## Axonemal dynein light chain domain-containing protein 1 (Axdnd1), Mus musculus

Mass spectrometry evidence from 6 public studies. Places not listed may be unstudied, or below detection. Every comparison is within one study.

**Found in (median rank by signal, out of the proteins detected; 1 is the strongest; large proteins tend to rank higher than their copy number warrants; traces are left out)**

embryonic cerebral cortex; no. 1100 of 5300 (1 study)
sperm; no. 2500 of 4600 (2 studies, 2300 to 2600)
testis; no. 3300 of 7200 (2 studies, 2800 to 3700)
round spermatids; no. 3300 of 7000 (1 study)

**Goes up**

sorted male germ cells from mouse testis; early diplotene vs late pachytene spermatocytes: 2.4-fold (n=3)